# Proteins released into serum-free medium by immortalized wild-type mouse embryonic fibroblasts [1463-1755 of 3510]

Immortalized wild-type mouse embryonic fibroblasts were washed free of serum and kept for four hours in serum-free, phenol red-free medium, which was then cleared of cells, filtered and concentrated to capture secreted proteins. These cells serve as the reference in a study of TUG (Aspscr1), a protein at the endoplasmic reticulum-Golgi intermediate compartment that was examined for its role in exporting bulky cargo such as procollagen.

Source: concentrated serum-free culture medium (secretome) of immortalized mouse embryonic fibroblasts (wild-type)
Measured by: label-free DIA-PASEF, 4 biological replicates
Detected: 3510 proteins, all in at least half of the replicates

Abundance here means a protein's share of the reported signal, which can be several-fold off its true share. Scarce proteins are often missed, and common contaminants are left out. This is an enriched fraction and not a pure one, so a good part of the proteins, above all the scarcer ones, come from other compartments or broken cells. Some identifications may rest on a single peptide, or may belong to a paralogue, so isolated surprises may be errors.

| rank | gene | protein name | abundance (ppm) | annotated in |
| --- | --- | --- | --- | --- |
| 1463 | Uso1 | General vesicular transport factor p115 | 60 | cytoplasm and cytosol |
| 1464 | Plod2 | Procollagen-lysine,2-oxoglutarate 5-dioxygenase 2 | 59 | rough endoplasmic reticulum membrane |
| 1465 | Lifr | Leukemia inhibitory factor receptor | 59 | cell membrane and secreted |
| 1466 | Hk2 | Hexokinase-2 | 59 | mitochondrion and cytoplasm |
| 1467 | Serpine2 | Glia-derived nexin | 59 | secreted and extracellular space |
| 1468 | PAIP2 | Polyadenylate-binding protein-interacting protein 2 | 59 | cytoplasm |
| 1469 | Tiprl | TIP41-like protein | 59 | cytoplasm |
| 1470 | Tuba1c | Tubulin alpha-1C chain | 59 | cytoplasm and cytoskeleton |
| 1471 | Atxn10 | Ataxin-10 | 59 | cytoplasm and perinuclear region |
| 1472 | Eif2b5 | Translation initiation factor eIF2B subunit epsilon | 59 | cytoplasm and cytosol |
| 1473 | Atxn7l3b | Ataxin-7-like protein 3B | 58 | cytoplasm |
| 1474 | Ptk2 | Focal adhesion kinase 1 | 58 | cell junction and focal adhesion |
| 1475 | Luc7l2 | Putative RNA-binding protein Luc7-like 2 | 58 | nucleus and nucleoplasm |
| 1476 | Emd | Emerin | 58 | nucleus |
| 1477 | Hspb1 | Heat shock protein beta-1 | 58 | cytoplasm and nucleus |
| 1478 | Pls1 | Plastin-1 | 58 | cytoplasm and cell projection |
| 1479 | Galnt1 | Polypeptide N-acetylgalactosaminyltransferase 1 | 58 | Golgi and secreted |
| 1480 | Src | Proto-oncogene tyrosine-protein kinase Src | 58 | cell membrane and mitochondrion |
| 1481 | RTRAF | RNA transcription, translation and transport factor protein | 58 | nucleus and cytoplasm |
| 1482 | Dap | Death-associated protein 1 | 58 |  |
| 1483 | Thada | tRNA (32-2'-O)-methyltransferase regulator THADA | 57 |  |
| 1484 | Vrk1 | Serine/threonine-protein kinase VRK1 | 57 | nucleus and cytoplasm |
| 1485 | Aprt | Adenine phosphoribosyltransferase | 57 | cytoplasm |
| 1486 | Triap1 | TP53-regulated inhibitor of apoptosis 1 | 57 | mitochondrion |
| 1487 | Plcd1 | 1-phosphatidylinositol 4,5-bisphosphate phosphodiesterase delta-1 | 57 |  |
| 1488 | Farsb | Phenylalanine--tRNA ligase beta subunit | 57 | cytoplasm |
| 1489 | GNPDA2 | Glucosamine-6-phosphate deaminase 2 | 57 | cytoplasm |
| 1490 | Arsb | Arylsulfatase B | 57 | lysosome and cell surface |
| 1491 | PRPS1 | Ribose-phosphate pyrophosphokinase 1 | 57 |  |
| 1492 | Hsd17b4 | Peroxisomal multifunctional enzyme type 2 | 57 | peroxisome |
| 1493 | Pygb | Glycogen phosphorylase, brain form | 57 |  |
| 1494 | Map3k20 | Mitogen-activated protein kinase kinase kinase 20 | 57 | cytoplasm and nucleus |
| 1495 | Sf3b6 | Splicing factor 3B subunit 6 | 57 | nucleus |
| 1496 | Adprs | ADP-ribosylhydrolase ARH3 | 57 | nucleus and cytoplasm |
| 1497 | Brk1 | Protein BRICK1 | 56 | cytoplasm and cytoskeleton |
| 1498 | Cryz | Quinone oxidoreductase | 56 | cytoplasm |
| 1499 | Atp6v1g1 | V-type proton ATPase subunit G 1 | 56 | apical cell membrane |
| 1500 | Dis3 | Exosome complex exonuclease RRP44 | 56 | cytoplasm and nucleus |
| 1501 | Ddx21 | Nucleolar RNA helicase 2 | 56 | nucleus and nucleolus |
| 1502 | Ptpn11 | Tyrosine-protein phosphatase non-receptor type 11 | 56 | cytoplasm |
| 1503 | Fuca2 | Plasma alpha-L-fucosidase | 56 | secreted |
| 1504 | Cks1b | Cyclin-dependent kinases regulatory subunit 1 | 56 |  |
| 1505 | Pcdhb14 | Protocadherin beta-14 | 56 | cell membrane |
| 1506 | Cul4b | Cullin-4B | 56 | cytoplasm and nucleus |
| 1507 | Cbx5 | Chromobox protein homolog 5 | 56 | nucleus and chromosome |
| 1508 | Gxylt1 | Glucoside xylosyltransferase 1 | 56 | membrane |
| 1509 | Nudcd2 | NudC domain-containing protein 2 | 56 | chromosome and centromere |
| 1510 | Cpsf1 | Cleavage and polyadenylation specificity factor subunit 1 | 56 | nucleus and nucleoplasm |
| 1511 | Arl3 | ADP-ribosylation factor-like protein 3 | 56 | Golgi and cytoplasm |
| 1512 | Eif4g2 | Eukaryotic translation initiation factor 4 gamma 2 | 56 |  |
| 1513 | Cnot1 | CCR4-NOT transcription complex subunit 1 | 56 | cytoplasm and p-body |
| 1514 | Gnai2 | Guanine nucleotide-binding protein G(i) subunit alpha-2 | 55 | cytoplasm and cytoskeleton |
| 1515 | Smpd1 | Sphingomyelin phosphodiesterase | 55 | lysosome and lipid droplet |
| 1516 | Rida | 2-iminobutanoate/2-iminopropanoate deaminase | 55 | cytoplasm and nucleus |
| 1517 | Crlf3 | Cytokine receptor-like factor 3 | 55 | cytoplasm |
| 1518 | Mtrex | Exosome RNA helicase MTR4 | 55 | nucleus and nucleoplasm |
| 1519 | Hnrnpll | Heterogeneous nuclear ribonucleoprotein L-like | 55 |  |
| 1520 | Ak3 | GTP:AMP phosphotransferase AK3, mitochondrial | 55 | mitochondrion |
| 1521 | Mdp1 | Magnesium-dependent phosphatase 1 | 55 |  |
| 1522 | Nae1 | NEDD8-activating enzyme E1 regulatory subunit | 55 | cell membrane |
| 1523 | Fnta | Protein farnesyltransferase/geranylgeranyltransferase type-1 subunit alpha | 55 |  |
| 1524 | Ube2z | Ubiquitin-conjugating enzyme E2 Z | 55 | cytoplasm and nucleus |
| 1525 | Mapk14 | Mitogen-activated protein kinase 14 | 55 | cytoplasm and nucleus |
| 1526 | Ifi211 | Interferon-activable protein 211 | 55 | nucleus |
| 1527 | Slit2 | Slit homolog 2 protein | 55 | secreted |
| 1528 | Trip10 | Cdc42-interacting protein 4 | 55 | cytoplasm and cytoskeleton |
| 1529 | Plac9 | Placenta-specific protein 9 | 55 | secreted |
| 1530 | Ist1 | IST1 homolog | 55 | cytoplasmic vesicle and cytoplasm |
| 1531 | Crot | Peroxisomal carnitine O-octanoyltransferase | 55 | peroxisome |
| 1532 | Mix23 | Protein MIX23 | 55 |  |
| 1533 | Eif5 | Eukaryotic translation initiation factor 5 | 54 | cytoplasm |
| 1534 | Atp6v1b2 | V-type proton ATPase subunit B, brain isoform | 54 | apical cell membrane and melanosome |
| 1535 | Plxdc2 | Plexin domain-containing protein 2 | 54 | membrane |
| 1536 | Hsbp1 | Heat shock factor-binding protein 1 | 54 | nucleus |
| 1537 | Bag2 | BAG family molecular chaperone regulator 2 | 54 |  |
| 1538 | Nudt2 | Bis(5'-nucleosyl)-tetraphosphatase [asymmetrical] | 54 |  |
| 1539 | Gstm5 | Glutathione S-transferase Mu 5 | 54 | cytoplasm |
| 1540 | Idh2 | Isocitrate dehydrogenase [NADP], mitochondrial | 54 | mitochondrion |
| 1541 | QNG1 | Queuosine 5'-phosphate N-glycosylase/hydrolase | 54 |  |
| 1542 | Trmt112 | Multifunctional methyltransferase subunit TRM112-like protein | 54 | nucleus and nucleoplasm |
| 1543 | Psip1 | PC4 and SFRS1-interacting protein | 54 | nucleus |
| 1544 | Mical1 | [F-actin]-monooxygenase MICAL1 | 54 | cytoplasm and cytoskeleton |
| 1545 | Pcolce2 | Procollagen C-endopeptidase enhancer 2 | 54 | secreted |
| 1546 | Fth1 | Ferritin heavy chain | 54 | cytoplasm and cytoplasmic vesicle |
| 1547 | SMU1 | WD40 repeat-containing protein SMU1 | 54 | cytoplasm and nucleus |
| 1548 | Poglut1 | Protein O-glucosyltransferase 1 | 54 | endoplasmic reticulum |
| 1549 | Cdc34 | Ubiquitin-conjugating enzyme E2 R1 | 54 | cytoplasm and nucleus |
| 1550 | GABARAPL2 | Gamma-aminobutyric acid receptor-associated protein-like 2 | 54 | cytoplasmic vesicle and autophagosome |
| 1551 | Ehd4 | EH domain-containing protein 4 | 54 | early endosome membrane and recycling endosome membrane |
| 1552 | Hnrnpm | Heterogeneous nuclear ribonucleoprotein M | 53 | nucleus |
| 1553 | Glce | D-glucuronyl C5-epimerase | 53 | Golgi |
| 1554 | PRP4K | Serine/threonine-protein kinase PRP4 homolog | 53 | nucleus and chromosome |
| 1555 | Tpd52l2 | Tumor protein D54 | 53 |  |
| 1556 | Igsf8 | Immunoglobulin superfamily member 8 | 53 | cell membrane |
| 1557 | Rpia | Ribose-5-phosphate isomerase | 53 |  |
| 1558 | Rragc | Ras-related GTP-binding protein C | 53 | cytoplasm and nucleus |
| 1559 | Unc5c | Netrin receptor UNC5C | 53 | cell membrane and cell surface |
| 1560 | Bola2 | BolA-like protein 2 | 53 | cytoplasm and nucleus |
| 1561 | Ccdc134 | Coiled-coil domain-containing protein 134 | 53 | endoplasmic reticulum and secreted |
| 1562 | Supt4h1a/Supt4h1b | Transcription elongation factor SPT4-A | 53 | nucleus |
| 1563 | Setd7 | Histone-lysine N-methyltransferase SETD7 | 53 | nucleus and chromosome |
| 1564 | PPME1 | Protein phosphatase methylesterase 1 | 53 |  |
| 1565 | Cnpy4 | Protein canopy homolog 4 | 53 | secreted |
| 1566 | Ift25 | Intraflagellar transport protein 25 homolog | 53 | cell projection and cilium |
| 1567 | Nup98 | Nuclear pore complex protein Nup98-Nup96 | 53 | nucleus and nuclear pore complex |
| 1568 | Chchd2 | Coiled-coil-helix-coiled-coil-helix domain-containing protein 2 | 53 | nucleus and mitochondrion |
| 1569 | Dguok | Deoxyguanosine kinase, mitochondrial | 52 | mitochondrion and cytoplasm |
| 1570 | Nagk | N-acetyl-D-glucosamine kinase | 52 |  |
| 1571 | Anxa6 | Annexin A6 | 52 | cytoplasm and melanosome |
| 1572 | Adi1 | Acireductone dioxygenase | 52 | cytoplasm and nucleus |
| 1573 | LAMTOR2 | Ragulator complex protein LAMTOR2 | 52 | late endosome membrane and lysosome |
| 1574 | Mcrip1 | Mapk-regulated corepressor-interacting protein 1 | 52 | nucleus and cytoplasm |
| 1575 | Dlk1 | Protein delta homolog 1 | 52 | membrane and cytoplasm |
| 1576 | Frmpd1 | FERM and PDZ domain-containing protein 1 | 52 | cytoplasm and cytosol |
| 1577 | Eif4a2 | Eukaryotic initiation factor 4A-II | 52 |  |
| 1578 | Myl9 | Myosin regulatory light polypeptide 9 | 52 | cytoplasm and cytoskeleton |
| 1579 | Fam20b | Glycosaminoglycan xylosylkinase | 52 | Golgi |
| 1580 | Ssc5d | Soluble scavenger receptor cysteine-rich domain-containing protein SSC5D | 52 | secreted and cytoplasm |
| 1581 | Pakap | PALM2-AKAP2 fusion protein | 52 | apical cell membrane |
| 1582 | Znrd2 | Protein ZNRD2 | 52 | cytoplasm |
| 1583 | Acadl | Long-chain specific acyl-CoA dehydrogenase, mitochondrial | 52 | mitochondrion |
| 1584 | Hbegf | Proheparin-binding EGF-like growth factor | 52 | secreted and extracellular space |
| 1585 | Gusb | Beta-glucuronidase | 52 | lysosome and endoplasmic reticulum |
| 1586 | Ufc1 | Ubiquitin-fold modifier-conjugating enzyme 1 | 52 |  |
| 1587 | Arfip1 | Arfaptin-1 | 52 | Golgi |
| 1588 | Tsc22d1 | TSC22 domain family protein 1 | 52 | cytoplasm and nucleus |
| 1589 | Dnmt1 | DNA (cytosine-5)-methyltransferase 1 | 52 | nucleus and cytoplasm |
| 1590 | Pdcl3 | Phosducin-like protein 3 | 52 | cytoplasm and perinuclear region |
| 1591 | Ncapd2 | Condensin complex subunit 1 | 52 | nucleus and cytoplasm |
| 1592 | Rnmt | mRNA cap guanine-N(7) methyltransferase | 52 | nucleus |
| 1593 | Lama4 | Laminin subunit alpha-4 | 51 | secreted and extracellular space |
| 1594 | Nfu1 | NFU1 iron-sulfur cluster scaffold homolog, mitochondrial | 51 | mitochondrion and cytoplasm |
| 1595 | Clns1a | Methylosome subunit pICln | 51 | cytoplasm and cytosol |
| 1596 | Map7d1 | MAP7 domain-containing protein 1 | 51 | cytoplasm and cytoskeleton |
| 1597 | Wars1 | Tryptophan--tRNA ligase, cytoplasmic | 51 | cytoplasm |
| 1598 | Snx5 | Sorting nexin-5 | 51 | endosome and early endosome |
| 1599 | Bag6 | Large proline-rich protein BAG6 | 51 | cytoplasm and cytosol |
| 1600 | Npepl1 | Probable aminopeptidase NPEPL1 | 51 |  |
| 1601 | Tia1 | Cytotoxic granule associated RNA binding protein TIA1 | 51 | nucleus and cytoplasm |
| 1602 | ARIH1 | E3 ubiquitin-protein ligase ARIH1 | 51 | cytoplasm and nucleus |
| 1603 | Septin5 | Septin-5 | 51 | cytoplasm and cytoskeleton |
| 1604 | Cda | Cytidine deaminase | 51 |  |
| 1605 | Mat2b | Methionine adenosyltransferase 2 subunit beta | 51 |  |
| 1606 | Ddx5 | Probable ATP-dependent RNA helicase DDX5 | 51 | nucleus and nucleolus |
| 1607 | Ccl9 | C-C motif chemokine 9 | 51 | secreted |
| 1608 | Rbpj | Recombining binding protein suppressor of hairless | 51 | nucleus and cytoplasm |
| 1609 | Mea1 | Male-enhanced antigen 1 | 51 |  |
| 1610 | Cat | Catalase | 51 | peroxisome |
| 1611 | Tjp2 | Tight junction protein 2 | 51 | cell junction and adherens junction |
| 1612 | Diablo | Diablo IAP-binding mitochondrial protein | 51 | mitochondrion and cytoplasm |
| 1613 | Dlst | Dihydrolipoyllysine-residue succinyltransferase component of 2-oxoglutarate dehydrogenase complex, mitochondrial | 51 | mitochondrion and nucleus |
| 1614 | Cul3 | Cullin-3 | 51 | nucleus and Golgi |
| 1615 | Atp5pf | ATP synthase peripheral stalk subunit F6, mitochondrial | 51 | mitochondrion |
| 1616 | Tfap2d | Transcription factor AP-2-delta | 51 | nucleus |
| 1617 | Tpbg | Trophoblast glycoprotein | 51 | cell membrane |
| 1618 | Cav1 | Caveolin-1 | 51 | Golgi and cell membrane |
| 1619 | Smap1 | Stromal membrane-associated protein 1 | 51 | cell membrane |
| 1620 | Mri1 | Methylthioribose-1-phosphate isomerase | 51 | cytoplasm and nucleus |
| 1621 | Pak1 | Serine/threonine-protein kinase PAK 1 | 50 | cytoplasm and cell junction |
| 1622 | Vegfc | Vascular endothelial growth factor C | 50 | secreted |
| 1623 | Ctnnb1 | Catenin beta-1 | 50 | cytoplasm and nucleus |
| 1624 | Madd | MAP kinase-activating death domain protein | 50 | cell membrane and cytoplasm |
| 1625 | Skic8 | Superkiller complex protein 8 | 50 | nucleus and cytoplasm |
| 1626 | Gga1 | ADP-ribosylation factor-binding protein GGA1 | 50 | Golgi and endosome membrane |
| 1627 | Sned1 | Sushi, nidogen and EGF-like domain-containing protein 1 | 50 | secreted and extracellular space |
| 1628 | Rpa1 | Replication protein A 70 kDa DNA-binding subunit | 50 | nucleus and pml body |
| 1629 | Nup93 | Nuclear pore complex protein Nup93 | 50 | nucleus and nuclear pore complex |
| 1630 | Tubgcp4 | Gamma-tubulin complex component 4 | 50 | cytoplasm and cytoskeleton |
| 1631 | Faf1 | FAS-associated factor 1 | 50 | nucleus |
| 1632 | Picalm | Phosphatidylinositol-binding clathrin assembly protein | 50 | cell membrane and membrane |
| 1633 | Matr3 | Matrin-3 | 50 | nucleus |
| 1634 | Nsun2 | RNA cytosine C(5)-methyltransferase NSUN2 | 50 | nucleus and nucleolus |
| 1635 | Bpnt1 | 3'(2'),5'-bisphosphate nucleotidase 1 | 50 |  |
| 1636 | Osbp | Oxysterol-binding protein 1 | 50 | cytoplasm and cytosol |
| 1637 | ENY2 | Transcription and mRNA export factor ENY2 | 50 | nucleus and nucleoplasm |
| 1638 | Sf3a1 | Splicing factor 3A subunit 1 | 50 | nucleus |
| 1639 | Ephb3 | Ephrin type-B receptor 3 | 49 | cell membrane and cell projection |
| 1640 | Atp5f1a | ATP synthase F(1) complex subunit alpha, mitochondrial | 49 | mitochondrion and cell membrane |
| 1641 | Cox6b1 | Cytochrome c oxidase subunit 6B1 | 49 | mitochondrion |
| 1642 | Pdcd10 | Programmed cell death protein 10 | 49 | cytoplasm and Golgi |
| 1643 | Tpr | Nucleoprotein TPR | 49 | nucleus and nuclear pore complex |
| 1644 | Fbl | rRNA 2'-O-methyltransferase fibrillarin | 49 | nucleus and nucleolus |
| 1645 | Czib | CXXC motif containing zinc binding protein | 49 |  |
| 1646 | Tnpo3 | Transportin-3 | 49 | nucleus and cytoplasm |
| 1647 | Erbin | Erbin | 49 | cell junction and hemidesmosome |
| 1648 | Hdlbp | Vigilin | 49 | cytoplasm and nucleus |
| 1649 | Ppp2r2a | Serine/threonine-protein phosphatase 2A 55 kDa regulatory subunit B alpha isoform | 49 |  |
| 1650 | Tollip | Toll-interacting protein | 49 | cytoplasm and endosome |
| 1651 | Ube2v1 | Ubiquitin-conjugating enzyme E2 variant 1 | 49 | nucleus |
| 1652 | Vps25 | Vacuolar protein-sorting-associated protein 25 | 49 | cytoplasm and endosome membrane |
| 1653 | Paip1 | Polyadenylate-binding protein-interacting protein 1 | 49 | cytoplasm |
| 1654 | Sh3gl1 | Endophilin-A2 | 49 | cytoplasm and early endosome membrane |
| 1655 | Adam19 | Disintegrin and metalloproteinase domain-containing protein 19 | 49 | membrane |
| 1656 | Grwd1 | Glutamate-rich WD repeat-containing protein 1 | 49 | nucleus and nucleolus |
| 1657 | Hsd17b10 | 3-hydroxyacyl-CoA dehydrogenase type-2 | 48 | mitochondrion |
| 1658 | Abhd14b | Putative protein-lysine deacylase ABHD14B | 48 | cytoplasm and nucleus |
| 1659 | Akr1c13 | Aldo-keto reductase family 1 member C13 | 48 |  |
| 1660 | Thbs2 | Thrombospondin-2 | 48 |  |
| 1661 | Chordc1 | Cysteine and histidine-rich domain-containing protein 1 | 48 |  |
| 1662 | Bzw2 | eIF5-mimic protein 1 | 48 | cytoplasm |
| 1663 | Hddc2 | 5'-deoxynucleotidase HDDC2 | 48 |  |
| 1664 | Amdhd2 | N-acetylglucosamine-6-phosphate deacetylase | 48 |  |
| 1665 | Ppwd1 | Peptidylprolyl isomerase domain and WD repeat-containing protein 1 | 48 | nucleus |
| 1666 | Lars1 | Leucine--tRNA ligase, cytoplasmic | 48 | cytoplasm |
| 1667 | Dctn4 | Dynactin subunit 4 | 48 | cytoplasm and cytoskeleton |
| 1668 | Dnase2 | Deoxyribonuclease-2-alpha | 48 | lysosome |
| 1669 | Hspbp1 | Hsp70-binding protein 1 | 48 |  |
| 1670 | Lin7c | Protein lin-7 homolog C | 48 | cell membrane and basolateral cell membrane |
| 1671 | Sorbs2 | Sorbin and SH3 domain-containing protein 2 | 48 | cytoplasm and perinuclear region |
| 1672 | Ckap5 | Cytoskeleton-associated protein 5 | 48 | cytoplasm and cytoskeleton |
| 1673 | Lancl1 | Glutathione S-transferase LANCL1 | 48 | cytoplasm and cell membrane |
| 1674 | RAD23A | UV excision repair protein RAD23 homolog A | 48 | nucleus |
| 1675 | Polr2a | DNA-directed RNA polymerase II subunit RPB1 | 48 | nucleus and cytoplasm |
| 1676 | Ipo4 | Importin-4 | 47 | cytoplasm and nucleus |
| 1677 | Tsr2 | Pre-rRNA-processing protein TSR2 homolog | 47 |  |
| 1678 | Nek7 | Serine/threonine-protein kinase Nek7 | 47 | nucleus and cytoplasm |
| 1679 | Abcf1 | ATP-binding cassette sub-family F member 1 | 47 | cytoplasm and nucleus |
| 1680 | ASF1A | Histone chaperone ASF1A | 47 | nucleus |
| 1681 | Dcbld2 | Discoidin, CUB and LCCL domain-containing protein 2 | 47 | membrane |
| 1682 | Lamp2 | Lysosome-associated membrane glycoprotein 2 | 47 | lysosome and endosome membrane |
| 1683 | Pin4 | Peptidyl-prolyl cis-trans isomerase NIMA-interacting 4 | 47 | nucleus and nucleolus |
| 1684 | Tnfrsf23 | Tumor necrosis factor receptor superfamily member 23 | 47 | cell membrane |
| 1685 | Chkb | Choline/ethanolamine kinase | 47 |  |
| 1686 | Ckm | Creatine kinase M-type | 47 | cytoplasm |
| 1687 | Ireb2 | Iron-responsive element-binding protein 2 | 47 | cytoplasm |
| 1688 | Polr2f | DNA-directed RNA polymerases I, II, and III subunit RPABC2 | 47 | nucleus and nucleolus |
| 1689 | Pdxdc1 | Pyridoxal-dependent decarboxylase domain-containing protein 1 | 47 |  |
| 1690 | Ccdc112 | Coiled-coil domain-containing protein 112 | 47 | cytoplasm and cytoskeleton |
| 1691 | Myo1c | Unconventional myosin-Ic | 47 | cytoplasm and nucleus |
| 1692 | Ramac | RNA guanine-N7 methyltransferase activating subunit | 46 | nucleus |
| 1693 | S100a10 | Protein S100-A10 | 46 |  |
| 1694 | Eif2b4 | Translation initiation factor eIF2B subunit delta | 46 | cytoplasm and cytosol |
| 1695 | Zpr1 | Zinc finger protein ZPR1 | 46 | nucleus and cytoplasm |
| 1696 | Qtrt2 | Queuine tRNA-ribosyltransferase accessory subunit 2 | 46 | cytoplasm and mitochondrion |
| 1697 | Impdh1 | Inosine-5'-monophosphate dehydrogenase 1 | 46 | cytoplasm and nucleus |
| 1698 | LSM12 | Protein LSM12 | 46 | cytoplasm |
| 1699 | Tpd52 | Tumor protein D52 | 46 |  |
| 1700 | Smap2 | Stromal membrane-associated protein 2 | 46 | cytoplasm |
| 1701 | Tsnax | Translin-associated protein X | 46 | cytoplasm and perinuclear region |
| 1702 | Mia3 | Transport and Golgi organization protein 1 homolog | 46 | endoplasmic reticulum |
| 1703 | Grem1 | Gremlin-1 | 46 | secreted |
| 1704 | Zbtb8os | Protein archease | 46 |  |
| 1705 | Ptprs | Receptor-type tyrosine-protein phosphatase S | 46 | cell membrane and cell projection |
| 1706 | Ero1a | ERO1-like protein alpha | 46 | endoplasmic reticulum and Golgi |
| 1707 | Bola1 | BolA-like protein 1 | 46 | mitochondrion |
| 1708 | Mvb12a | Multivesicular body subunit 12A | 46 | cytoplasm and cytoskeleton |
| 1709 | Ptgr1 | Prostaglandin reductase 1 | 46 | cytoplasm |
| 1710 | Chi3l1 | Chitinase-3-like protein 1 | 46 | secreted and extracellular space |
| 1711 | Vegfd | Vascular endothelial growth factor D | 46 | secreted |
| 1712 | Ppp5c | Serine/threonine-protein phosphatase 5 | 46 | nucleus and cytoplasm |
| 1713 | Dpp9 | Dipeptidyl peptidase 9 | 46 | cytoplasm and cytosol |
| 1714 | Igsf10 | Immunoglobulin superfamily member 10 | 46 | secreted |
| 1715 | Usp47 | Ubiquitin carboxyl-terminal hydrolase 47 | 45 | cytoplasm |
| 1716 | Xpo5 | Exportin-5 | 45 | nucleus and cytoplasm |
| 1717 | Fzd7/Fzd2 | Frizzled-7 | 45 | cell membrane and endosome membrane |
| 1718 | Myadm | Myeloid-associated differentiation marker | 45 | membrane |
| 1719 | Dpp7 | Dipeptidyl peptidase 2 | 45 | lysosome and cytoplasmic vesicle |
| 1720 | Pbk | Lymphokine-activated killer T-cell-originated protein kinase | 45 |  |
| 1721 | Naa10 | N-alpha-acetyltransferase 10 | 45 | cytoplasm and nucleus |
| 1722 | Get3 | ATPase GET3 | 45 | cytoplasm and endoplasmic reticulum |
| 1723 | Gclm | Glutamate--cysteine ligase regulatory subunit | 45 |  |
| 1724 | CAMK2D | Calcium/calmodulin-dependent protein kinase type II subunit delta | 45 | cell membrane and sarcolemma |
| 1725 | Ufd1 | Ubiquitin recognition factor in ER-associated degradation protein 1 | 45 | nucleus and cytoplasm |
| 1726 | Cox17 | Cytochrome c oxidase copper chaperone | 45 | mitochondrion and cytoplasm |
| 1727 | Ptprm | Receptor-type tyrosine-protein phosphatase mu | 45 | cell membrane |
| 1728 | Eipr1 | EARP and GARP complex-interacting protein 1 | 45 | Golgi |
| 1729 | Eif1 | Eukaryotic translation initiation factor 1 | 45 | cytoplasm |
| 1730 | Zfp69 | Zinc finger protein 69 | 45 | nucleus |
| 1731 | Smc4 | Structural maintenance of chromosomes protein 4 | 45 | nucleus and cytoplasm |
| 1732 | Dync1li2 | Cytoplasmic dynein 1 light intermediate chain 2 | 45 | cytoplasm and cytoskeleton |
| 1733 | CPSF6 | Cleavage and polyadenylation specificity factor subunit 6 | 45 | nucleus and nucleoplasm |
| 1734 | Dnaaf10 | Dynein axonemal assembly factor 10 | 45 | dynein axonemal particle |
| 1735 | Chst11 | Carbohydrate sulfotransferase 11 | 44 | Golgi |
| 1736 | Nmi | N-myc-interactor | 44 | cytoplasm and nucleus |
| 1737 | Smtn | Smoothelin | 44 | cytoplasm and cytoskeleton |
| 1738 | Gas1 | Growth arrest-specific protein 1 | 44 | cell membrane |
| 1739 | Ppp2ca | Serine/threonine-protein phosphatase 2A catalytic subunit alpha isoform | 44 | cytoplasm and nucleus |
| 1740 | PQBP1 | Polyglutamine-binding protein 1 | 44 | nucleus and cytoplasmic granule |
| 1741 | Sec24a | Protein transport protein Sec24A | 44 | cytoplasmic vesicle and copii-coated vesicle membrane |
| 1742 | Ddx1 | ATP-dependent RNA helicase DDX1 | 44 | nucleus and cytoplasm |
| 1743 | Ptpn23 | Tyrosine-protein phosphatase non-receptor type 23 | 44 | nucleus and cytoplasm |
| 1744 | Pdlim2 | PDZ and LIM domain protein 2 | 44 | cytoplasm and cytoskeleton |
| 1745 | CHMP3 | Charged multivesicular body protein 3 | 44 | cytoplasm and cytosol |
| 1746 | Ctnna1 | Catenin alpha-1 | 44 | cytoplasm and cytoskeleton |
| 1747 | BTF3L4 | Transcription factor BTF3 homolog 4 | 44 |  |
| 1748 | Pgrmc1 | Membrane-associated progesterone receptor component 1 | 44 | microsome membrane and endoplasmic reticulum |
| 1749 | Dcaf8 | DDB1- and CUL4-associated factor 8 | 44 | nucleus and cytoplasm |
| 1750 | Mprip | Myosin phosphatase Rho-interacting protein | 44 | cytoplasm and cytoskeleton |
| 1751 | Adamts12 | A disintegrin and metalloproteinase with thrombospondin motifs 12 | 44 | secreted and extracellular space |
| 1752 | Ppp3cb | Serine/threonine-protein phosphatase 2B catalytic subunit beta isoform | 43 | cytoplasm |
| 1753 | Sh3kbp1 | SH3 domain-containing kinase-binding protein 1 | 43 | cytoplasm and cytoskeleton |
| 1754 | Metap2 | Methionine aminopeptidase 2 | 43 | cytoplasm |
| 1755 | Hdhd2 | Haloacid dehalogenase-like hydrolase domain-containing protein 2 | 43 |  |